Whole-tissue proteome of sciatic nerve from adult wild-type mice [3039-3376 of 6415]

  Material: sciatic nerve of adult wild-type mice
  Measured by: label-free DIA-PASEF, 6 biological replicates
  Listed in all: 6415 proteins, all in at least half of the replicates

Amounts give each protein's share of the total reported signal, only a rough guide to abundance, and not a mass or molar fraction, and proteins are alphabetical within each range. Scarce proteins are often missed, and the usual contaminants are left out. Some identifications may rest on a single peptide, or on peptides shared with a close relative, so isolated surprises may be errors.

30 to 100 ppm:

| gene | protein name |
| --- | --- |
| Abi2 | Abl interactor 2 |
| Acap2 | Arf-GAP with coiled-coil, ANK repeat and PH domain-containing protein 2 |
| Agfg2 | Arf-GAP domain and FG repeat-containing protein 2 |
| Ago2 | Protein argonaute-2 |
| Agpat2 | 1-acyl-sn-glycerol-3-phosphate acyltransferase beta |
| Alg2 | Alpha-1,3/1,6-mannosyltransferase ALG2 |
| Als2 | Alsin |
| Ankrd40 | Ankyrin repeat domain-containing protein 40 |
| Apoa2 | Apolipoprotein A-II |
| Appl2 | DCC-interacting protein 13-beta |
| Arfgef1/Arfgef2 | Brefeldin A-inhibited guanine nucleotide-exchange protein 1 |
| Arhgap10 | Rho GTPase-activating protein 10 |
| Arhgap24 | Rho GTPase-activating protein 24 |
| Armc1 | Armadillo repeat-containing protein 1 |
| Arsa | Arylsulfatase A |
| Arsb | Arylsulfatase B |
| Bcl2l1 | Bcl-2-like protein 1 |
| Brap | BRCA1-associated protein |
| Bst2 | Bone marrow stromal antigen 2 |
| C1qb | Complement C1q subcomponent subunit B |
| C1qbp | Complement component 1 Q subcomponent-binding protein, mitochondrial |
| C1qc | Complement C1q subcomponent subunit C |
| Ca5b | Carbonic anhydrase 5B, mitochondrial |
| Cacna1s | Voltage-dependent L-type calcium channel subunit alpha-1S |
| Cand2 | Cullin-associated NEDD8-dissociated protein 2 |
| Ccdc102a | Coiled-coil domain-containing protein 102A |
| Cdk5rap3 | CDK5 regulatory subunit-associated protein 3 |
| Celf2 | CUGBP Elav-like family member 2 |
| Cetn2 | Centrin-2 |
| Chkb | Choline/ethanolamine kinase |
| Ciapin1 | Anamorsin |
| Cldn1 | Claudin-1 |
| Cnn1 | Calponin-1 |
| Cpne2 | Copine-2 |
| Creb1 | Cyclic AMP-responsive element-binding protein 1 |
| Crtc1 | CREB-regulated transcription coactivator 1 |
| Crtc3 | CREB-regulated transcription coactivator 3 |
| Csnk2a2 | Casein kinase II subunit alpha' |
| Cxadr | Coxsackievirus and adenovirus receptor homolog |
| Daam1/Daam2 | Disheveled-associated activator of morphogenesis 1 |
| Dguok | Deoxyguanosine kinase, mitochondrial |
| Dnajc24 | DnaJ homolog subfamily C member 24 |
| Dpm1 | Dolichol-phosphate mannosyltransferase subunit 1 |
| Drg1 | Developmentally-regulated GTP-binding protein 1 |
| Efl1 | Elongation factor-like GTPase 1 |
| Eml3 | Echinoderm microtubule-associated protein-like 3 |
| Enoph1 | Enolase-phosphatase E1 |
| Epx | Eosinophil peroxidase |
| Erh | Enhancer of rudimentary homolog |
| Fam162a | Protein FAM162A |
| Fbln1 | Fibulin-1 |
| Fgf13 | Fibroblast growth factor 13 |
| Fgf2 | Fibroblast growth factor 2 |
| Fgl2 | Fibroleukin |
| Fkbp10 | Peptidyl-prolyl cis-trans isomerase FKBP10 |
| Gak | Cyclin-G-associated kinase |
| Gan | Gigaxonin |
| Gba |  |
| Gcsh | Glycine cleavage system H protein, mitochondrial |
| Gimap4 | GTPase IMAP family member 4 |
| Gk | Glycerol kinase |
| Gmpr2 | GMP reductase 2 |
| Gna14 | Guanine nucleotide-binding protein subunit alpha-14 |
| Gnb4 | Guanine nucleotide-binding protein subunit beta-4 |
| Gne | Bifunctional UDP-N-acetylglucosamine 2-epimerase/N-acetylmannosamine kinase |
| Gng2 | Guanine nucleotide-binding protein G(I)/G(S)/G(O) subunit gamma-2 |
| Gnpnat1 | Glucosamine 6-phosphate N-acetyltransferase |
| Gpc4 | Glypican-4 |
| Gprc5b | G-protein coupled receptor family C group 5 member B |
| Gripap1 | GRIP1-associated protein 1 |
| Grk2 | Beta-adrenergic receptor kinase 1 |
| Gsdme | Gasdermin-E |
| H2-Ab1 |  |
| Hddc2 | 5'-deoxynucleotidase HDDC2 |
| Herc4 | Probable E3 ubiquitin-protein ligase HERC4 |
| Hid1 | Protein HID1 |
| Hip1 | Huntingtin-interacting protein 1 |
| Hip1r | Huntingtin-interacting protein 1-related protein |
| Hmgn5 | High mobility group nucleosome-binding domain-containing protein 5 |
| Hpcal4/Vsnl1 | Hippocalcin-like protein 4 |
| Hs1bp3 | HCLS1-binding protein 3 |
| Htatsf1 | 17S U2 SnRNP complex component HTATSF1 |
| Ikbkg | NF-kappa-B essential modulator |
| Irgm1 | Immunity-related GTPase family M protein 1 |
| Itga3 | Integrin alpha-3 |
| Itpr2 | Inositol 1,4,5-trisphosphate-gated calcium channel ITPR2 |
| Jph1 | Junctophilin-1 |
| Kdm5a | Lysine-specific demethylase 5A |
| Kif3b | Kinesin-like protein KIF3B |
| Ktn1 | Kinectin |
| Lims2 | LIM and senescent cell antigen-like-containing domain protein 2 |
| Lss | Lanosterol synthase |
| Luc7l/Luc7l2 | Putative RNA-binding protein Luc7-like 1 |
| Luzp1 | Leucine zipper protein 1 |
| Mapk14 | Mitogen-activated protein kinase 14 |
| Mark2 | Serine/threonine-protein kinase MARK2 |
| Mbd2 | Methyl-CpG-binding domain protein 2 |
| Metap1 | Methionine aminopeptidase 1 |
| Mfap1a/Mfap1b | Microfibrillar-associated protein 1A |
| Mocs2 |  |
| Mtmr6 | Phosphatidylinositol-3,5-bisphosphate 3-phosphatase MTMR6 |
| Mtr | Methionine synthase |
| Mybbp1a | Myb-binding protein 1A |
| Nckipsd | NCK-interacting protein with SH3 domain |
| Nf1 | Neurofibromin |
| Nfs1 | Cysteine desulfurase |
| Ngly1 | Peptide-N(4)-(N-acetyl-beta-glucosaminyl)asparagine amidase |
| Nr3c1 | Glucocorticoid receptor |
| Nrdc | Nardilysin |
| Nudt4 | Diphosphoinositol polyphosphate phosphohydrolase 2 |
| Numbl | Numb-like protein |
| Pank4 | 4'-phosphopantetheine phosphatase |
| Papss1 | Bifunctional 3'-phosphoadenosine 5'-phosphosulfate synthase 1 |
| Pbdc1 | Protein PBDC1 |
| Pdp1 | [Pyruvate dehydrogenase [acetyl-transferring]]-phosphatase 1, mitochondrial |
| Pfkfb4 | 6-phosphofructo-2-kinase/fructose-2,6-bisphosphatase 4 |
| Phkb | Phosphorylase b kinase regulatory subunit beta |
| Phkg2 | Phosphorylase b kinase gamma catalytic chain, liver/testis isoform |
| Phospho2 | Pyridoxal phosphate phosphatase PHOSPHO2 |
| Plk3 | Serine/threonine-protein kinase PLK3 |
| Plxnb1 | Plexin-B1 |
| Pnpla8 | Calcium-independent phospholipase A2-gamma |
| Pofut2 | GDP-fucose protein O-fucosyltransferase 2 |
| Pon2 | Serum paraoxonase/arylesterase 2 |
| Ppfibp1 | Liprin-beta-1 |
| Ppip5k2 | Inositol hexakisphosphate and diphosphoinositol-pentakisphosphate kinase 2 |
| Ppm1h | Protein phosphatase 1H |
| Prkce | Protein kinase C epsilon type |
| Prrc1 | Protein PRRC1 |
| Psen1 | Presenilin-1 |
| Psmb8 | Proteasome subunit beta type-8 |
| Pspc1 | Paraspeckle component 1 |
| Ptbp2 | Polypyrimidine tract-binding protein 2 |
| Ptk2 | Focal adhesion kinase 1 |
| Pttg1ip | Pituitary tumor-transforming gene 1 protein-interacting protein |
| Rab12 | Ras-related protein Rab-12 |
| Rab3b | Ras-related protein Rab-3B |
| Rbp4 | Retinol-binding protein 4 |
| Rcan1 | Calcipressin-1 |
| Rdh14 | Retinol dehydrogenase 14 |
| Rgs3 | Regulator of G-protein signaling 3 |
| Ripk1 | Receptor-interacting serine/threonine-protein kinase 1 |
| Rnase4 | Ribonuclease 4 |
| Septin10 | Septin-10 |
| Sf3a3 | Splicing factor 3A subunit 3 |
| Sf3b1 | Splicing factor 3B subunit 1 |
| Slc27a4 | Long-chain fatty acid transport protein 4 |
| Slc30a9 | Proton-coupled zinc antiporter SLC30A9, mitochondrial |
| Slc43a1 | Large neutral amino acids transporter small subunit 3 |
| Slc6a2 | Sodium-dependent noradrenaline transporter |
| Slc9a1 | Sodium/hydrogen exchanger 1 |
| Snap29 | Synaptosomal-associated protein 29 |
| Snph | Syntaphilin |
| Snrpd1 | Small nuclear ribonucleoprotein Sm D1 |
| Sorcs2 | VPS10 domain-containing receptor SorCS2 |
| Sparcl1 | SPARC-like protein 1 |
| Spp1 | Osteopontin |
| Srp54 | Signal recognition particle subunit SRP54 |
| Ssr3 | Translocon-associated protein subunit gamma |
| Strn4 | Striatin-4 |
| Supt5h | Transcription elongation factor SPT5 |
| Syngr3 | Synaptogyrin-3 |
| Tbc1d22a | TBC1 domain family member 22A |
| Tbl2 | Transducin beta-like protein 2 |
| Tdrkh | Tudor and KH domain-containing protein |
| Tgtp1/Tgtp2 | T-cell-specific guanine nucleotide triphosphate-binding protein 1 |
| Thbd | Thrombomodulin |
| Them5 | Acyl-coenzyme A thioesterase THEM5 |
| Them6 | Protein THEM6 |
| Tma7 | Translation machinery-associated protein 7 |
| Tmem106b | Transmembrane protein 106B |
| Tmem11 | Transmembrane protein 11, mitochondrial |
| Tnpo2 | Transportin-2 |
| Tnpo3 | Transportin-3 |
| Tomm20 | Mitochondrial import receptor subunit TOM20 homolog |
| Tomm40 | Mitochondrial import receptor subunit TOM40 homolog |
| Tpp1 | Tripeptidyl-peptidase 1 |
| Trappc12 | Trafficking protein particle complex subunit 12 |
| Trappc6b | Trafficking protein particle complex subunit 6B |
| Trdn | Triadin |
| Tsfm | Elongation factor Ts, mitochondrial |
| Txnrd2 | Thioredoxin reductase 2, mitochondrial |
| Ubash3b | Ubiquitin-associated and SH3 domain-containing protein B |
| Ube2q1 | Ubiquitin-conjugating enzyme E2 Q1 |
| Usp47 | Ubiquitin carboxyl-terminal hydrolase 47 |
| Vps26c | Vacuolar protein sorting-associated protein 26C |
| Wasf1 | Actin-binding protein WASF1 |
| Washc4 | WASH complex subunit 4 |
| Wdr37 | WD repeat-containing protein 37 |

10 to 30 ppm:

| gene | name |
| --- | --- |
| Abca8a/Abca9 | ABC-type organic anion transporter ABCA8A |
| Abcb4 | Phosphatidylcholine translocator ABCB4 |
| Acad11 | Acyl-CoA dehydrogenase family member 11 |
| Acin1 | Apoptotic chromatin condensation inducer in the nucleus |
| Acot11 | Acyl-coenzyme A thioesterase 11 |
| Ahsa2 | Activator of 90 kDa heat shock protein ATPase homolog 2 |
| Aida | Axin interactor, dorsalization-associated protein |
| Aifm2 | Ferroptosis suppressor protein 1 |
| Ambra1 | Activating molecule in BECN1-regulated autophagy protein 1 |
| Ap1s1 | AP-1 complex subunit sigma-1A |
| Arfgef2 | Brefeldin A-inhibited guanine nucleotide-exchange protein 2 |
| Arpp19/Ensa | cAMP-regulated phosphoprotein 19 |
| Ascc1 | Activating signal cointegrator 1 complex subunit 1 |
| Atp12a | Potassium-transporting ATPase alpha chain 2 |
| Babam1 | BRISC and BRCA1-A complex member 1 |
| Bcar3 | Breast cancer anti-estrogen resistance protein 3 homolog |
| Bzw2 |  |
| Ca13 | Carbonic anhydrase 13 |
| Camkk1 | Calcium/calmodulin-dependent protein kinase kinase 1 |
| Cbr4 | 3-oxoacyl-[acyl-carrier-protein] reductase |
| Ccdc124 | Coiled-coil domain-containing protein 124 |
| Ccdc9 | Coiled-coil domain-containing protein 9 |
| Cdc37l1 | Hsp90 co-chaperone Cdc37-like 1 |
| Cdr2l | Cerebellar degeneration-related protein 2-like |
| Cmya5 | Cardiomyopathy-associated protein 5 |
| Commd3 | COMM domain-containing protein 3 |
| Copz2 | Coatomer subunit zeta-2 |
| Coro2a | Coronin-2A |
| Cpne8 | Copine-8 |
| Cradd | Death domain-containing protein CRADD |
| Creld1 | Protein disulfide isomerase Creld1 |
| Ctdsp1 | Carboxy-terminal domain RNA polymerase II polypeptide A small phosphatase 1 |
| Cyp51a1 | Lanosterol 14-alpha demethylase |
| D3Ertd751e | UPF0462 protein C4orf33 homolog |
| Ddrgk1 | DDRGK domain-containing protein 1 |
| Dgki | Diacylglycerol kinase iota |
| Dgkz | Diacylglycerol kinase zeta |
| Dglucy | D-glutamate cyclase, mitochondrial |
| Dnajc6 | Auxilin |
| Edil3 | EGF-like repeat and discoidin I-like domain-containing protein 3 |
| Exoc2 | Exocyst complex component 2 |
| Exoc6b | Exocyst complex component 6B |
| Fads1 | Acyl-CoA (8-3)-desaturase |
| Fcgr2 | Low affinity immunoglobulin gamma Fc region receptor II |
| Fer | Tyrosine-protein kinase Fer |
| Fmn2 | Formin-2 |
| Fn3k | Fructosamine-3-kinase |
| Garnl3 | GTPase-activating Rap/Ran-GAP domain-like protein 3 |
| Gcdh | Glutaryl-CoA dehydrogenase, mitochondrial |
| Get4 | Golgi to ER traffic protein 4 homolog |
| Gfpt2 | Glutamine--fructose-6-phosphate aminotransferase [isomerizing] 2 |
| Gfra3 | GDNF family receptor alpha-3 |
| Gosr2 | Golgi SNAP receptor complex member 2 |
| Hmgcl | Hydroxymethylglutaryl-CoA lyase, mitochondrial |
| Ifi35 | Interferon-induced 35 kDa protein homolog |
| Irak4 | Interleukin-1 receptor-associated kinase 4 |
| Itch | E3 ubiquitin-protein ligase Itchy |
| Jak1 | Tyrosine-protein kinase JAK1 |
| Kiaa0513 | Uncharacterized protein KIAA0513 |
| Klc4 | Kinesin light chain 4 |
| Kpna6 | Importin subunit alpha-7 |
| Lbr | Delta(14)-sterol reductase LBR |
| Lipa | Lysosomal acid lipase/cholesteryl ester hydrolase |
| Lrch3 | DISP complex protein LRCH3 |
| Lrrc8a | Volume-regulated anion channel subunit LRRC8A |
| Lrrfip1 | Leucine-rich repeat flightless-interacting protein 1 |
| Lsamp | Limbic system-associated membrane protein |
| Lsm8 | U6 snRNA-associated Sm-like protein LSm8 |
| Mast1 | Microtubule-associated serine/threonine-protein kinase 1 |
| Mpdz | Multiple PDZ domain protein |
| Mrps9 | Small ribosomal subunit protein uS9m |
| Mrrf | Ribosome-recycling factor, mitochondrial |
| Msrb3 | Methionine-R-sulfoxide reductase B3, mitochondrial |
| Mthfr | Methylenetetrahydrofolate reductase (NADPH) |
| Mycbp2 | E3 ubiquitin-protein ligase MYCBP2 |
| Naa10 | N-alpha-acetyltransferase 10 |
| Naa35 | N-alpha-acetyltransferase 35, NatC auxiliary subunit |
| Nfkb2 | Nuclear factor NF-kappa-B p100 subunit |
| Nfu1 | NFU1 iron-sulfur cluster scaffold homolog, mitochondrial |
| Npl | N-acetylneuraminate lyase |
| Nub1 | NEDD8 ultimate buster 1 |
| Nudt6 | Nucleoside diphosphate-linked moiety X motif 6 |
| Osbpl9 | Oxysterol-binding protein-related protein 9 |
| Pak3 | Serine/threonine-protein kinase PAK 3 |
| Pdcl | Phosducin-like protein |
| Pdlim2 | PDZ and LIM domain protein 2 |
| Pex14 | Peroxisomal membrane protein PEX14 |
| Pf4 | Platelet factor 4 |
| Pgghg | Protein-glucosylgalactosylhydroxylysine glucosidase |
| Pggt1b | Geranylgeranyl transferase type-1 subunit beta |
| Pkd2 | Polycystin-2 |
| Pld4 | 5'-3' exonuclease PLD4 |
| Pmvk | Phosphomevalonate kinase |
| Poglut3 | Protein O-glucosyltransferase 3 |
| Ppfia2 | Liprin-alpha-2 |
| Ppfia3 | Liprin-alpha-3 |
| Ppip5k1/Ppip5k2 | Inositol hexakisphosphate and diphosphoinositol-pentakisphosphate kinase 1 |
| Ppp1r12c | Protein phosphatase 1 regulatory subunit 12C |
| Ppp1r21 | Protein phosphatase 1 regulatory subunit 21 |
| Prmt1 | Protein arginine N-methyltransferase 1 |
| Ptgfrn | Prostaglandin F2 receptor negative regulator |
| Ptp4a1/Ptp4a2 | Protein tyrosine phosphatase type IVA 1 |
| Ptrh2 | Peptidyl-tRNA hydrolase 2, mitochondrial |
| Pycr2 | Pyrroline-5-carboxylate reductase 2 |
| Rab24 | Ras-related protein Rab-24 |
| Rab3c | Ras-related protein Rab-3C |
| Rabep2 | Rab GTPase-binding effector protein 2 |
| Ralgps2 | Ras-specific guanine nucleotide-releasing factor RalGPS2 |
| Rpe | Ribulose-phosphate 3-epimerase |
| Scg2 | Secretogranin-2 |
| Sec23ip | SEC23-interacting protein |
| Sec62 | Translocation protein SEC62 |
| Septin4 | Septin-4 |
| Serpinb1b | Leukocyte elastase inhibitor B |
| Sestd1 | SEC14 domain and spectrin repeat-containing protein 1 |
| Sh3bgrl2 | SH3 domain-binding glutamic acid-rich-like protein 2 |
| Sigmar1 | Sigma non-opioid intracellular receptor 1 |
| Sik3 | Serine/threonine-protein kinase SIK3 |
| Slc2a3 | Solute carrier family 2, facilitated glucose transporter member 3 |
| Smyd5 | Protein-lysine N-trimethyltransferase SMYD5 |
| Snrpe | Small nuclear ribonucleoprotein E |
| Snu13 | NHP2-like protein 1 |
| Sos2 | Son of sevenless homolog 2 |
| Stim1 | Stromal interaction molecule 1 |
| Stmn3 | Stathmin-3 |
| Stx6 | Syntaxin-6 |
| Stx8 | Syntaxin-8 |
| Sypl2 | Synaptophysin-like protein 2 |
| Syt2 | Synaptotagmin-2 |
| Tab1 | TGF-beta-activated kinase 1 and MAP3K7-binding protein 1 |
| Tbce | Tubulin-specific chaperone E |
| Tbcel | Tubulin-specific chaperone cofactor E-like protein |
| Tbk1 | Serine/threonine-protein kinase TBK1 |
| Tex264 | Testis-expressed protein 264 homolog |
| Thnsl2 | Threonine synthase-like 2 |
| Ube2h | Ubiquitin-conjugating enzyme E2 H |
| Ube4b | Ubiquitin conjugation factor E4 B |
| Ublcp1 | Ubiquitin-like domain-containing CTD phosphatase 1 |
| Uck1 | Uridine-cytidine kinase 1 |
| Ufl1 | E3 UFM1-protein ligase 1 |
| Vps18 | Vacuolar protein sorting-associated protein 18 homolog |
| Vps33b | Vacuolar protein sorting-associated protein 33B |
| Vps39 | Vam6/Vps39-like protein |
| Wdr77 | Methylosome protein WDR77 |
| Wdr82 | WD repeat-containing protein 82 |
| Xrcc5 | X-ray repair cross-complementing protein 5 |
| Ythdf2/Ythdf3 | YTH domain-containing family protein 2 |
| Zbtb8os | Protein archease |
| Zpr1 | Zinc finger protein ZPR1 |